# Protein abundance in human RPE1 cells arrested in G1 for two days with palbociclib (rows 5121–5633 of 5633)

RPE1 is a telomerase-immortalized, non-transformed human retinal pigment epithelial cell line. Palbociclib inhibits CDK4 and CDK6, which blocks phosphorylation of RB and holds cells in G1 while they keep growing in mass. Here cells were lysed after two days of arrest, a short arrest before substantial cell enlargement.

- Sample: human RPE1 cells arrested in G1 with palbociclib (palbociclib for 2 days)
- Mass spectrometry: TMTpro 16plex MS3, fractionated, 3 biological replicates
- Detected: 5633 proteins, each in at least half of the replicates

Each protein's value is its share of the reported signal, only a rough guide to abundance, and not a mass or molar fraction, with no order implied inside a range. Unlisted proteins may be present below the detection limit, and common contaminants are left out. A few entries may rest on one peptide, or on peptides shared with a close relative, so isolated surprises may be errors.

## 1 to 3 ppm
Gene,Accession
ABCB10,Q9NRK6
ADCY3,O60266
ADGRL4,Q9HBW9
AFF4,Q9UHB7
ALKBH4,Q9NXW9
AP4B1,Q9Y6B7
ARL6IP4,Q66PJ3
ARRDC1,Q8N5I2
ATF7IP,Q6VMQ6
ATM,Q13315
ATN1,P54259
BACH1,O14867
BAD,Q92934
BRD1,O95696
BRD9,Q9H8M2
BUB1B,O60566
BUD23,O43709
C17orf75,Q9HAS0
C5orf24,Q7Z6I8
CA13,Q8N1Q1
CAMLG,P49069
CAND2,O75155
CCDC102A,Q96A19
CCNH,P51946
CD58,P19256
CDIPT,O14735
CDR2L,Q86X02
CHCHD5,Q9BSY4
CHMP4C,Q96CF2
CKAP2,Q8WWK9
CLK3,P49761
CMTM7,Q96FZ5
COIL,P38432
COX5A,P20674
CREB1,P16220
CRTC1,Q6UUV9
CXADR,P78310
DCAF8L1,A6NGE4
DCP2,Q8IU60
DDX41,Q9UJV9
DERL2,Q9GZP9
DHX32,Q7L7V1
DMXL2,Q8TDJ6
DNAJC17,Q9NVM6
DSE,Q9UL01
DTNB,O60941
DTWD1,Q8N5C7
DYM,Q7RTS9
DYNC2I1,Q8WVS4
EAPP,Q56P03
EHMT2,Q96KQ7
ELP4,Q96EB1
EP400,Q96L91
EPN2,O95208
ERCC5,P28715
EVA1A,Q9H8M9
EVI5L,Q96CN4
EXTL2,Q9UBQ6
EYA3,Q99504
FAM210A,Q96ND0
FBLL1,A6NHQ2
FBXL15,Q9H469
FDX2,Q6P4F2
FIG4,Q92562
FKRP,Q9H9S5
FOXO6,A8MYZ6
FOXRED1,Q96CU9
GBA2,Q9HCG7
GBP2,P32456
GGT7,Q9UJ14
GPC1,P35052
GTPBP6,O43824
GXYLT1,Q4G148
HELLS,Q9NRZ9
HLA-G,P17693
HMGN5,P82970
ICAM1,P05362
IFT140,Q96RY7
IFT80,Q9P2H3
IGF1R,P08069
IL17RA,Q96F46
INPP5F,Q9Y2H2
INTS12,Q96CB8
INTS5,Q6P9B9
INTS7,Q9NVH2
ITGB3,P05106
ITIH6,Q6UXX5
JPH2,Q9BR39
KBTBD2,Q8IY47
KCT2,Q8NC54
KDELR1,P24390
KDELR3,O43731
KHDC4,Q7Z7F0
KIFAP3,Q92845
KIFC3,Q9BVG8
KNOP1,Q1ED39
LAGE3,Q14657
LGALSL,Q3ZCW2
LIMD2,Q9BT23
LPCAT4,Q643R3
LRIF1,Q5T3J3
LTBP2,Q14767
LZTS2,Q9BRK4
MAD2L1BP,Q15013
MANEAL,Q5VSG8
MCL1,Q07820
MCM9,Q9NXL9
MEGF9,Q9H1U4
METTL1,Q9UBP6
MFSD1,Q9H3U5
MICU2,Q8IYU8
MORF4L1,Q9UBU8
MPP1,Q00013
MPP2,Q14168
MTMR10,Q9NXD2
MTSS2,Q765P7
MYD88,Q99836
MYO10,Q9HD67
NBEAL1,Q6ZS30
NCKAP5L,Q9HCH0
NCKIPSD,Q9NZQ3
NELFCD,Q8IXH7
NISCH,Q9Y2I1
NOM1,Q5C9Z4
NSD3,Q9BZ95
NSMCE1,Q8WV22
NTAN1,Q96AB6
NXT2,Q9NPJ8
OGFRL1,Q5TC84
ORC5,O43913
PARG,Q86W56
PARL,Q9H300
PCNX1,Q96RV3
PHACTR4,Q8IZ21
PHF14,O94880
PHLDA3,Q9Y5J5
PHRF1,Q9P1Y6
PIBF1,Q8WXW3
PIK3CA,P42336
PIKFYVE,Q9Y2I7
PIP4P2,Q8N4L2
PJA2,O43164
PLAAT3,P53816
PLD2,O14939
POLA2,Q14181
POLG,P54098
POLR2G,P62487
POLR2K,P53803
PRKD3,O94806
PRKRIP1,Q9H875
PTPRG,P23470
PTX3,P26022
RABL2A,Q9UBK7
RAET1L,Q5VY80
RANBP9,Q96S59
RAPGEF1,Q13905
RASGRF2,O14827
RASSF8,Q8NHQ8
RBM7,Q9Y580
RC3H1,Q5TC82
RDH13,Q8NBN7
RGPD4,Q7Z3J3
RHBDD2,Q6NTF9
RHBDF1,Q96CC6
RMND1,Q9NWS8
RNF34,Q969K3
RPAP2,Q8IXW5
RPL26L1,Q9UNX3
RPS19BP1,Q86WX3
RTN4IP1,Q8WWV3
SDCCAG8,Q86SQ7
SDR39U1,Q9NRG7
SELENOS,Q9BQE4
SELENOT,P62341
SHPK,Q9UHJ6
SLC17A5,Q9NRA2
SLC25A16,P16260
SLC25A40,Q8TBP6
SMARCAL1,Q9NZC9
SMN1,Q16637
SMPDL3A,Q92484
SNIP1,Q8TAD8
SNX13,Q9Y5W8
SRPK2,P78362
SSBP4,Q9BWG4
STARD3NL,O95772
STEEP1,Q9H5V9
STK11IP,Q8N1F8
STK33,Q9BYT3
STX2,P32856
SUPT4H1,P63272
TBPL1,P62380
TECPR2,O15040
TIMM17B,O60830
TMBIM1,Q969X1
TMEM185A,Q8NFB2
TMEM41A,Q96HV5
TRMT11,Q7Z4G4
TRPT1,Q86TN4
TSEN34,Q9BSV6
TSHZ1,Q6ZSZ6
TTC13,Q8NBP0
TTC17,Q96AE7
TTC5,Q8N0Z6
TUBAL3,A6NHL2
TUBB8,Q3ZCM7
UNG,P13051
UPP1,Q16831
VAMP7,P51809
VANGL1,Q8TAA9
VMA12,Q8N511
VMP1,Q96GC9
VPS39,Q96JC1
WBP4,O75554
WDR59,Q6PJI9
WTAP,Q15007
XPR1,Q9UBH6
ZBTB1,Q9Y2K1
ZCCHC4,Q9H5U6
ZEB1,P37275
ZMYND11,Q15326
ZNF252P-AS1,Q0IIN9
ZNF668,Q96K58
ZNF703,Q9H7S9

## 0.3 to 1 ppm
Symbol,Protein id
ABCC3,O15438
ABCD1,P33897
ABHD4,Q8TB40
ACOT8,O14734
ACTR5,Q9H9F9
ADAMTS1,Q9UHI8
ADGRL2,O95490
AGPAT1,Q99943
AHR,P35869
ALDH3B1,P43353
ANGEL2,Q5VTE6
ANKRD11,Q6UB99
ANKS3,Q6ZW76
ANPEP,P15144
AP1S2,P56377
AP5B1,Q2VPB7
AP5S1,Q9NUS5
APH1A,Q96BI3
ARHGAP23,Q9P227
ARID2,Q68CP9
ARL6,Q9H0F7
ATP5MK,Q96IX5
ATXN7L3,Q14CW9
AXIN1,O15169
B3GNT9,Q6UX72
BAIAP2L1,Q9UHR4
BBS7,Q8IWZ6
BICD1,Q96G01
BLTP2,Q14667
BRAT1,Q6PJG6
C1orf21,Q9H246
C7orf25,Q9BPX7
CAMKMT,Q7Z624
CAPS,Q13938
CCDC59,Q9P031
CCDC85C,A6NKD9
CCNK,O75909
CCP110,O43303
CD82,P27701
CDAN1,Q8IWY9
CDC42EP4,Q9H3Q1
CDK16,Q00536
CDYL2,Q8N8U2
CEP135,Q66GS9
CEP250,Q9BV73
CFAP97,Q9P2B7
CHD8,Q9HCK8
CHST3,Q7LGC8
CIC,Q96RK0
CLUAP1,Q96AJ1
CMTM4,Q8IZR5
CNOT8,Q9UFF9
COL1A1,P02452
COQ8B,Q96D53
CPM,P14384
CRIPT,Q9P021
CRLF3,Q8IUI8
CTU1,Q7Z7A3
CWF19L2,Q2TBE0
DCAF5,Q96JK2
DDHD2,O94830
DENND1A,Q8TEH3
DENND2A,Q9ULE3
DERL1,Q9BUN8
DGKQ,P52824
DHX34,Q14147
DHX58,Q96C10
DICER1,Q9UPY3
DNAAF2,Q9NVR5
DNAJC14,Q6Y2X3
DPH1,Q9BZG8
DYNC2LI1,Q8TCX1
EML2,O95834
FAM111A,Q96PZ2
FAM241A,Q8N8J7
FAM89B,Q8N5H3
FBXL8,Q96CD0
FCSK,Q8N0W3
FER,P16591
FOXG1,P55316
FPGS,Q05932
FZD7,O75084
GAB1,Q13480
GAS2L1,Q99501
GCOM2,Q9BZD3
GEMIN7,Q9H840
GET1,O00258
GGNBP2,Q9H3C7
GIGYF1,O75420
GJC1,P36383
GPATCH1,Q9BRR8
GPN1,Q9HCN4
GPR180,Q86V85
GPRC5C,Q9NQ84
HAUS7,Q99871
HERC1,Q15751
HERPUD1,Q15011
HHIP,Q96QV1
HINT3,Q9NQE9
HNMT,P50135
HPS5,Q9UPZ3
HSP90AA4P,Q58FG1
HTRA1,Q92743
IDUA,P35475
IFT57,Q9NWB7
IFT88,Q13099
INHBA,P08476
INO80,Q9ULG1
INTS2,Q9H0H0
IRAK1,P51617
IRF2BP1,Q8IU81
JMJD1C,Q15652
JMY,Q8N9B5
JUN,P05412
KANK1,Q14678
KATNA1,O75449
KDM4B,O94953
KLHDC10,Q6PID8
LARP1B,Q659C4
LDB1,Q86U70
LDB2,O43679
LEPROT,O15243
LMBRD2,Q68DH5
LOXL1,Q08397
LRP10,Q7Z4F1
LTBP1,Q14766
LYRM1,O43325
LZTFL1,Q9NQ48
MACO1,Q8N5G2
MAP3K2,Q9Y2U5
MARK4,Q96L34
MB21D2,Q8IYB1
MCCC1,Q96RQ3
MDP1,Q86V88
MEGF8,Q7Z7M0
MGST2,Q99735
MKRN1,Q9UHC7
MLLT10,P55197
MORC2,Q9Y6X9
MPPE1,Q53F39
MSH3,P20585
MT-ND6,P03923
MTFR1,Q15390
MYO19,Q96H55
MYO5C,Q9NQX4
MZT2B,Q6NZ67
NAA38,Q9BRA0
NABP2,Q9BQ15
NAIP,Q13075
NCOA4,Q13772
NCOA7,Q8NI08
NDEL1,Q9GZM8
NDUFAF8,A1L188
NEURL4,Q96JN8
NFIX,Q14938
NIPBL,Q6KC79
NOL12,Q9UGY1
NRK,Q7Z2Y5
NSMCE4A,Q9NXX6
NUP42,O15504
OSCP1,Q8WVF1
PAAT,Q9H8K7
PACC1,Q9H813
PATJ,Q8NI35
PCBP4,P57723
PCK2,Q16822
PDLIM3,Q53GG5
PDXP,Q96GD0
PHKA1,P46020
PHYH,O14832
PIAS1,O75925
PIAS2,O75928
PIK3CB,P42338
PIP5K1C,O60331
PITPNM2,Q9BZ72
PLA2R1,Q13018
PLEKHA1,Q9HB21
PLSCR1,O15162
PLXNA2,O75051
POLE4,Q9NR33
POLR2D,O15514
POLR2M,P0CAP2
POMK,Q9H5K3
POP4,O95707
PRKAR1B,P31321
PRMT2,P55345
PRR12,Q9ULL5
PRR14L,Q5THK1
PTOV1,Q86YD1
PTPN13,Q12923
PUDP,Q08623
PWWP2A,Q96N64
RAB28,P51157
RALGAPA1,Q6GYQ0
RBM45,Q8IUH3
RELL1,Q8IUW5
RIT1,Q92963
RLIM,Q9NVW2
RNASE4,P34096
RNASEH2C,Q8TDP1
RNF170,Q96K19
RNF41,Q9H4P4
RPIA,P49247
RPP38,P78345
RSPRY1,Q96DX4
RUFY3,Q7L099
SAMD1,Q6SPF0
SCLT1,Q96NL6
SCRN3,Q0VDG4
SEC61G,P60059
SELENOM,Q8WWX9
SELENOW,P63302
SEPTIN6,Q14141
SETDB1,Q15047
SGMS2,Q8NHU3
SHC3,Q92529
SHISA2,Q6UWI4
SLC19A1,P41440
SLC25A17,O43808
SLC25A26,Q70HW3
SLC2A3,P11169
SLC39A1,Q9NY26
SMIM26,A0A096LP01
SMIM7,Q9BQ49
SNX8,Q9Y5X2
SPG21,Q9NZD8
SPNS1,Q9H2V7
SPRED2,Q7Z698
SRBD1,Q8N5C6
STIM2,Q9P246
STX1B,P61266
SVIP,Q8NHG7
SYNE2,Q8WXH0
SYNGR1,O43759
TADA3,O75528
TAMM41,Q96BW9
TBC1D20,Q96BZ9
TBP,P20226
TDP1,Q9NUW8
TDRD3,Q9H7E2
TEP1,Q99973
TFEB,P19484
TIMM10B,Q9Y5J6
TK2,O00142
TLK1,Q9UKI8
TM7SF3,Q9NS93
TMEM179B,Q7Z7N9
TMEM222,Q9H0R3
TMEM47,Q9BQJ4
TMEM59,Q9BXS4
TNFAIP2,Q03169
TNRC6A,Q8NDV7
TRAF3,Q13114
TRAF3IP1,Q8TDR0
TRMT2A,Q8IZ69
TRPM4,Q8TD43
TRRAP,Q9Y4A5
TSEN15,Q8WW01
TSPAN5,P62079
TUBGCP5,Q96RT8
TUBGCP6,Q96RT7
TXNRD3,Q86VQ6
TYK2,P29597
UBE2E2,Q96LR5
UBE2E3,Q969T4
UNC119,Q13432
UPF3A,Q9H1J1
URGCP,Q8TCY9
USP30,Q70CQ3
USP35,Q9P2H5
USP40,Q9NVE5
VARS2,Q5ST30
VMA21,Q3ZAQ7
VPS72,Q15906
WASH4P,A8MWX3
WASH6P,Q9NQA3
WASHC1,A8K0Z3
WDR73,Q6P4I2
WDR81,Q562E7
XYLT2,Q9H1B5
YAF2,Q8IY57
ZCCHC9,Q8N567
ZHX2,Q9Y6X8
ZMAT3,Q9HA38
ZMIZ2,Q8NF64
ZMYM1,Q5SVZ6
ZNF148,Q9UQR1
ZNF512B,Q96KM6
ZNF830,Q96NB3